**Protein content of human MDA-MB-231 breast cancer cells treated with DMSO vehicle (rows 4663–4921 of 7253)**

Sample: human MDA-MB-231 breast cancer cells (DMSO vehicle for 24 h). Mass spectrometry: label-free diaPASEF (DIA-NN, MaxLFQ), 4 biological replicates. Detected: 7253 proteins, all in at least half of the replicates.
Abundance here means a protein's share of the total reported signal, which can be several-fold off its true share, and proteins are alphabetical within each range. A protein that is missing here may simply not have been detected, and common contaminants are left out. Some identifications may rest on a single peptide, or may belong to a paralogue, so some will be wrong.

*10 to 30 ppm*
gene name	protein id	description
AARS2	Q5JTZ9	Alanine--tRNA ligase, mitochondrial
AFG2B	Q9BVQ7	ATPase family gene 2 protein homolog B
AKAP12	Q02952	A-kinase anchor protein 12
ALDH5A1	P51649	Succinate-semialdehyde dehydrogenase, mitochondrial
ANAPC15	P60006	Anaphase-promoting complex subunit 15
ARHGAP21	Q5T5U3	Rho GTPase-activating protein 21
ARMC10	Q8N2F6	Armadillo repeat-containing protein 10
ATE1	O95260	Arginyl-tRNA--protein transferase 1
ATG12	O94817	Ubiquitin-like protein ATG12
BBX	Q8WY36	HMG box transcription factor BBX
BCAS2	O75934	Pre-mRNA-splicing factor SPF27
BCKDK	O14874	Branched-chain alpha-ketoacid dehydrogenase kinase
BET1L	Q9NYM9	BET1-like protein
BRD8	Q9H0E9	Bromodomain-containing protein 8
BRPF3	Q9ULD4	Bromodomain and PHD finger-containing protein 3
C19orf53	Q9UNZ5	Leydig cell tumor 10 kDa protein homolog
C1orf122	Q6ZSJ8	Uncharacterized protein C1orf122
C2CD5	Q86YS7	C2 domain-containing protein 5
C3orf38	Q5JPI3	Uncharacterized protein C3orf38
C5orf22	Q49AR2	UPF0489 protein C5orf22
CAMSAP2	Q08AD1	Calmodulin-regulated spectrin-associated protein 2
CANT1	Q8WVQ1	Soluble calcium-activated nucleotidase 1
CARNMT1	Q8N4J0	Carnosine N-methyltransferase
CCDC134	Q9H6E4	Coiled-coil domain-containing protein 134
CCDC137	Q6PK04	Coiled-coil domain-containing protein 137
CCDC88A	Q3V6T2	Girdin
CCNL1	Q9UK58	Cyclin-L1
CCNL2	Q96S94	Cyclin-L2
CCS	O14618	Copper chaperone for superoxide dismutase
CDH2/CDH4	P19022	Cadherin-2
CENPQ	Q7L2Z9	Centromere protein Q
CEP290	O15078	Centrosomal protein of 290 kDa
CETN3	O15182	Centrin-3
CHD2	O14647	Chromodomain-helicase-DNA-binding protein 2
CHD8	Q9HCK8	Chromodomain-helicase-DNA-binding protein 8
CHUK	O15111	Inhibitor of nuclear factor kappa-B kinase subunit alpha
CLIP2	Q9UDT6	CAP-Gly domain-containing linker protein 2
CLN3	Q13286	Battenin
COG5	Q9UP83	Conserved oligomeric Golgi complex subunit 5
COG6	Q9Y2V7	Conserved oligomeric Golgi complex subunit 6
COMMD1	Q8N668	COMM domain-containing protein 1
COMMD10	Q9Y6G5	COMM domain-containing protein 10
COMMD9	Q9P000	COMM domain-containing protein 9
CPNE8	Q86YQ8	Copine-8
CTPS2	Q9NRF8	CTP synthase 2
CTSL	P07711	Procathepsin L
CXorf38	Q8TB03	Uncharacterized protein CXorf38
CYB561	P49447	Transmembrane ascorbate-dependent reductase CYB561
CYFIP2	Q96F07	Cytoplasmic FMR1-interacting protein 2
DAXX	Q9UER7	Death domain-associated protein 6
DDX28	Q9NUL7	Probable ATP-dependent RNA helicase DDX28
DECR2	Q9NUI1	Peroxisomal 2,4-dienoyl-CoA reductase [(3E)-enoyl-CoA-producing]
DIP2A/DIP2B	Q14689	Disco-interacting protein 2 homolog A
DNAJC17	Q9NVM6	DnaJ homolog subfamily C member 17
DOHH	Q9BU89	Deoxyhypusine hydroxylase
DPM3	Q9P2X0	Dolichol-phosphate mannosyltransferase subunit 3
DUSP11	O75319	RNA/RNP complex-1-interacting phosphatase
EARS2	Q5JPH6	Nondiscriminating glutamyl-tRNA synthetase EARS2, mitochondrial
EFHD1	Q9BUP0	EF-hand domain-containing protein D1
EFNB2	P52799	Ephrin-B2
EIF1AD	Q8N9N8	Probable RNA-binding protein EIF1AD
EPM2AIP1	Q7L775	EPM2A-interacting protein 1
ERCC6	P0DP91	Chimeric ERCC6-PGBD3 protein
ETV1	P50549	ETS translocation variant 1
FADS3	Q9Y5Q0	Fatty acid desaturase 3
FAM111B	Q6SJ93	Serine protease FAM111B
FAM118B	Q9BPY3	Protein FAM118B
FARP1	Q9Y4F1	FERM, ARHGEF and pleckstrin domain-containing protein 1
FDFT1	P37268	Squalene synthase
FIS1	Q9Y3D6	Mitochondrial fission 1 protein
FKBP14	Q9NWM8	Peptidyl-prolyl cis-trans isomerase FKBP14
FKRP	Q9H9S5	Ribitol 5-phosphate transferase FKRP
FMNL2	Q96PY5	Formin-like protein 2
FNBP4	Q8N3X1	Formin-binding protein 4
FOSL1	P15407	Fos-related antigen 1
FOXP1	Q9H334	Forkhead box protein P1
GALNT6	Q8NCL4	Polypeptide N-acetylgalactosaminyltransferase 6
GDE1	Q9NZC3	Glycerophosphodiester phosphodiesterase 1
GLE1	Q53GS7	mRNA export factor GLE1
GLT8D1	Q68CQ7	Glycosyltransferase 8 domain-containing protein 1
GOLM2	Q6P4E1	Protein GOLM2
GPALPP1	Q8IXQ4	GPALPP motifs-containing protein 1
GPR107	Q5VW38	Protein GPR107
GPR89A/GPR89B	B7ZAQ6	Golgi pH regulator A
GRK2	P25098	Beta-adrenergic receptor kinase 1
GRK6	P43250	G protein-coupled receptor kinase 6
GTF2H3	Q13889	General transcription factor IIH subunit 3
GTF3C2	Q8WUA4	General transcription factor 3C polypeptide 2
HAUS4	Q9H6D7	HAUS augmin-like complex subunit 4
HDAC6	Q9UBN7	Protein deacetylase HDAC6
HERC5	Q9UII4	E3 ISG15--protein ligase HERC5
HIRIP3	Q9BW71	HIRA-interacting protein 3
HMCES	Q96FZ2	Abasic site processing protein HMCES
HOMER3	Q9NSC5	Homer protein homolog 3
HSD17B7	P56937	3-keto-steroid reductase/17-beta-hydroxysteroid dehydrogenase 7
IFRD1	O00458	Interferon-related developmental regulator 1
IGFBP1	P08833	Insulin-like growth factor-binding protein 1
INPP4B	O15327	Inositol polyphosphate 4-phosphatase type II
INTS1	Q8N201	Integrator complex subunit 1
INTS12	Q96CB8	Integrator complex subunit 12
INTS5	Q6P9B9	Integrator complex subunit 5
ITSN2	Q9NZM3	Intersectin-2
JUNB	P17275	Transcription factor JunB
KCTD10	Q9H3F6	BTB/POZ domain-containing adapter for CUL3-mediated RhoA degradation protein 3
KIRREL1	Q96J84	Kin of IRRE-like protein 1
KYAT1	Q16773	Kynurenine--oxoglutarate transaminase 1
LAPTM4A	Q15012	Lysosomal-associated transmembrane protein 4A
LPAR1	Q92633	Lysophosphatidic acid receptor 1
LPCAT3	Q6P1A2	Lysophospholipid acyltransferase 5
MACROD1	Q9BQ69	ADP-ribose glycohydrolase MACROD1
MAEA	Q7L5Y9	E3 ubiquitin-protein transferase MAEA
MARCKSL1	P49006	MARCKS-related protein
MBNL1	Q9NR56	Muscleblind-like protein 1
MBP	P02686	Myelin basic protein
MED25	Q71SY5	Mediator of RNA polymerase II transcription subunit 25
MET/SRC/FRK	P08581	Hepatocyte growth factor receptor
METTL16	Q86W50	RNA N(6)-adenosine-methyltransferase METTL16
MFN1	Q8IWA4	Mitofusin-1
MGLL	Q99685	Monoglyceride lipase
MID1	O15344	E3 ubiquitin-protein ligase Midline-1
MLYCD	O95822	Malonyl-CoA decarboxylase, mitochondrial
MMADHC	Q9H3L0	Cobalamin trafficking protein CblD
MPHOSPH8	Q99549	M-phase phosphoprotein 8
MRPL30	Q8TCC3	Large ribosomal subunit protein uL30m
MRPS21	P82921	Small ribosomal subunit protein bS21m
MRS2	Q9HD23	Magnesium transporter MRS2 homolog, mitochondrial
MSRA	Q9UJ68	Mitochondrial peptide methionine sulfoxide reductase
MT-ND2	P03891	NADH-ubiquinone oxidoreductase chain 2
MTCL2	O94964	Microtubule cross-linking factor 2
MTFP1	Q9UDX5	Mitochondrial fission process protein 1
MTG1	Q9BT17	Mitochondrial ribosome-associated GTPase 1
MYO19	Q96H55	Unconventional myosin-XIX
NAF1	Q96HR8	H/ACA ribonucleoprotein complex non-core subunit NAF1
NARS2	Q96I59	Asparaginyl-tRNA synthetase
NDEL1/NDE1	Q9GZM8	Nuclear distribution protein nudE-like 1
NEPRO	Q6NW34	Nucleolus and neural progenitor protein
NFYA	P23511	Nuclear transcription factor Y subunit alpha
NKIRAS1	Q9NYS0	NF-kappa-B inhibitor-interacting Ras-like protein 1
NOPCHAP1	Q8N5I9	NOP protein chaperone 1
NQO1	P15559	NAD(P)H dehydrogenase [quinone] 1
NVL	O15381	Nuclear valosin-containing protein-like
NXT2/NXT1	Q9NPJ8	NTF2-related export protein 2
PARL	Q9H300	Presenilin-associated rhomboid-like protein, mitochondrial
PDLIM2	Q96JY6	PDZ and LIM domain protein 2
PEG10	Q86TG7	Retrotransposon-derived protein PEG10
PEX13	Q92968	Peroxisomal membrane protein PEX13
PEX6	Q13608	Peroxisomal ATPase PEX6
PFDN5	Q99471	Prefoldin subunit 5
PHRF1	Q9P1Y6	PHD and RING finger domain-containing protein 1
PI4KA	P42356	Phosphatidylinositol 4-kinase alpha
PI4KB	Q9UBF8	Phosphatidylinositol 4-kinase beta
PIP5K1A	Q99755	Phosphatidylinositol 4-phosphate 5-kinase type-1 alpha
PNPLA2	Q96AD5	Patatin-like phospholipase domain-containing protein 2
POLR3A	O14802	DNA-directed RNA polymerase III subunit RPC1
PPP2R5A	Q15172	Serine/threonine-protein phosphatase 2A 56 kDa regulatory subunit alpha isoform
PREPL	Q4J6C6	Prolyl endopeptidase-like
PRXL2B	Q8TBF2	Prostamide/prostaglandin F synthase
PTEN	P60484	Phosphatidylinositol 3,4,5-trisphosphate 3-phosphatase and dual-specificity protein phosphatase PTEN
PTPRS	Q13332	Receptor-type tyrosine-protein phosphatase S
RAB30	Q15771	Ras-related protein Rab-30
RAB3A	P20336	Ras-related protein Rab-3A
RAB43	Q86YS6	Ras-related protein Rab-43
RAB6D/RAB6C	Q53S08	Ras-related protein Rab-6D
RABAC1	Q9UI14	Prenylated Rab acceptor protein 1
RABEP1	Q15276	Rab GTPase-binding effector protein 1
RAD51	Q06609	DNA repair protein RAD51 homolog 1
RALGAPB	Q86X10	Ral GTPase-activating protein subunit beta
RAPGEF6	Q8TEU7	Rap guanine nucleotide exchange factor 6
RARS2	Q5T160	Probable arginine--tRNA ligase, mitochondrial
RASA3	Q14644	Ras GTPase-activating protein 3
RBM15B	Q8NDT2	Putative RNA-binding protein 15B
RBM41	Q96IZ5	RNA-binding protein 41
RBSN	Q9H1K0	Rabenosyn-5
RMI1	Q9H9A7	RecQ-mediated genome instability protein 1
RMND1	Q9NWS8	Required for meiotic nuclear division protein 1 homolog
RNF187	Q5TA31	E3 ubiquitin-protein ligase RNF187
RNF25	Q96BH1	E3 ubiquitin-protein ligase RNF25
RPS6KB1	P23443	Ribosomal protein S6 kinase beta-1
RRM2B	Q7LG56	Ribonucleoside-diphosphate reductase subunit M2 B
RUNX1	Q01196	Runt-related transcription factor 1
SAMD9	Q5K651	Sterile alpha motif domain-containing protein 9
SARDH	Q9UL12	Sarcosine dehydrogenase, mitochondrial
SCAF1	Q9H7N4	Splicing factor, arginine/serine-rich 19
SELENOK	Q9Y6D0	Selenoprotein K
SEPTIN4/SEPTIN7	O43236	Septin-4
SGF29	Q96ES7	SAGA-associated factor 29
SH3PXD2B	A1X283	SH3 and PX domain-containing protein 2B
SIL1	Q9H173	Nucleotide exchange factor SIL1
SIRT1	Q96EB6	NAD-dependent protein deacetylase sirtuin-1
SKA1	Q96BD8	SKA complex subunit 1
SKA3	Q8IX90	Spindle and kinetochore-associated protein 3
SLC12A5/SLC12A4	Q9H2X9	Solute carrier family 12 member 5
SLC1A4	P43007	Neutral amino acid transporter A
SLC25A25	Q6KCM7	Mitochondrial adenyl nucleotide antiporter SLC25A25
SLC30A9	Q6PML9	Proton-coupled zinc antiporter SLC30A9, mitochondrial
SLC35A1	P78382	CMP-sialic acid transporter
SLC39A1	Q9NY26	Zinc transporter ZIP1
SLU7	O95391	Pre-mRNA-splicing factor SLU7
SMYD2	Q9NRG4	N-lysine methyltransferase SMYD2
SNX15	Q9NRS6	Sorting nexin-15
SP3	Q02447	Transcription factor Sp3
SPECC1	Q5M775	Cytospin-B
SPIN2A/SPIN2B	Q99865	Spindlin-2A
SPRYD4	Q8WW59	SPRY domain-containing protein 4
SRCAP	Q6ZRS2	Helicase SRCAP
STAU2	Q9NUL3	Double-stranded RNA-binding protein Staufen homolog 2
STX8	Q9UNK0	Syntaxin-8
STXBP5L	Q9Y2K9	Syntaxin-binding protein 5-like
STYX	Q8WUJ0	Serine/threonine/tyrosine-interacting protein
SUV39H2	Q9H5I1	Histone-lysine N-methyltransferase SUV39H2
TASOR	Q9UK61	Protein TASOR
TCEAL1	Q15170	Transcription elongation factor A protein-like 1
TERF2IP	Q9NYB0	Telomeric repeat-binding factor 2-interacting protein 1
TK2	O00142	Thymidine kinase 2, mitochondrial
TLN2	Q9Y4G6	Talin-2
TMEM128	Q5BJH2	Transmembrane protein 128
TMEM184C	Q9NVA4	Transmembrane protein 184C
TMEM185B	Q9H7F4	Transmembrane protein 185B
TMEM63B	Q5T3F8	Mechanosensitive cation channel TMEM63B
TMEM87B	Q96K49	Transmembrane protein 87B
TMF1	P82094	TATA element modulatory factor
TNFRSF10A	O00220	Tumor necrosis factor receptor superfamily member 10A
TOM1	O60784	Target of Myb1 membrane trafficking protein
TOMM40L	Q969M1	Mitochondrial import receptor subunit TOM40B
TONSL	Q96HA7	Tonsoku-like protein
TPRG1L	Q5T0D9	Tumor protein p63-regulated gene 1-like protein
TRAPPC11	Q7Z392	Trafficking protein particle complex subunit 11
TRAPPC13	A5PLN9	Trafficking protein particle complex subunit 13
TRIM27	P14373	Zinc finger protein RFP
TRIM38	O00635	E3 ubiquitin-protein ligase TRIM38
TTI2	Q6NXR4	TELO2-interacting protein 2
TTPAL	Q9BTX7	Alpha-tocopherol transfer protein-like
TTYH3	Q9C0H2	Protein tweety homolog 3
TXNDC15	Q96J42	Thioredoxin domain-containing protein 15
TYW3	Q6IPR3	tRNA wybutosine-synthesizing protein 3 homolog
UBR1	Q8IWV7	E3 ubiquitin-protein ligase UBR1
USF1/USF2	P22415	Upstream stimulatory factor 1
USP16	Q9Y5T5	Ubiquitin carboxyl-terminal hydrolase 16
USP28	Q96RU2	Ubiquitin carboxyl-terminal hydrolase 28
USP36	Q9P275	Ubiquitin carboxyl-terminal hydrolase 36
VANGL1	Q8TAA9	Vang-like protein 1
VAV2	P52735	Guanine nucleotide exchange factor VAV2
VHL	P40337	von Hippel-Lindau disease tumor suppressor
VPS26B	Q4G0F5	Vacuolar protein sorting-associated protein 26B
VPS72	Q15906	Vacuolar protein sorting-associated protein 72 homolog
WASH3P/WASH2P	C4AMC7	Putative WAS protein family homolog 3
WBP4	O75554	WW domain-binding protein 4
WDR37	Q9Y2I8	WD repeat-containing protein 37
WDR83	Q9BRX9	WD repeat domain-containing protein 83
XPO6	Q96QU8	Exportin-6
ZCCHC17	Q9NP64	Zinc finger CCHC domain-containing protein 17
ZFAND3	Q9H8U3	AN1-type zinc finger protein 3
ZFAND5	O76080	AN1-type zinc finger protein 5
ZMYND11	Q15326	Zinc finger MYND domain-containing protein 11
ZNF24	P17028	Zinc finger protein 24
ZNF281	Q9Y2X9	Zinc finger protein 281
ZNF346	Q9UL40	Zinc finger protein 346
ZNF579	Q8NAF0	Zinc finger protein 579
ZNHIT6	Q9NWK9	Box C/D snoRNA protein 1